# Unr interdomain mutant versus wild-type Unr pull-downs from Drosophila S2 cells

Unr carries five RNA-binding cold-shock domains and four non-canonical cold-shock domains that do not bind RNA but contact the canonical ones. The 456-78 interdomain mutant disrupts these contacts between domains 4–6 and 7–8. Both V5-tagged forms were expressed in S2 cells depleted of endogenous Unr, UV-crosslinked and immunoprecipitated with an anti-V5 antibody without nuclease treatment.

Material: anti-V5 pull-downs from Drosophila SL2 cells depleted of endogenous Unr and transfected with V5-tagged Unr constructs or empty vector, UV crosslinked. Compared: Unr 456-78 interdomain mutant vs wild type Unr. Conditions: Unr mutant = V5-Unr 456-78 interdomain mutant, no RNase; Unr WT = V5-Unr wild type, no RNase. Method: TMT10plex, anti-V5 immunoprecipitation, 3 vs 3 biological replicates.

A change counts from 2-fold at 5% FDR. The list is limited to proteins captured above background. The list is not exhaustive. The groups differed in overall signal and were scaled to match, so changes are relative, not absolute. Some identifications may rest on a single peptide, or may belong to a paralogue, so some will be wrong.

Of 1745 proteins tested, none was higher and 2 lower in “Unr mutant” than in “Unr WT”.

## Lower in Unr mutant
Symbol	Name	Fold change	Consistent replicates
Unr	RNA-binding protein Unr	4×	3/3
pAbp	Polyadenylate-binding protein	2.7×	3/3

The mutant protein accumulates to lower levels in cells, so less bait is recovered. The lower poly(A)-binding protein signal may therefore reflect the reduced amount of Unr pulled down rather than weaker binding by the mutant.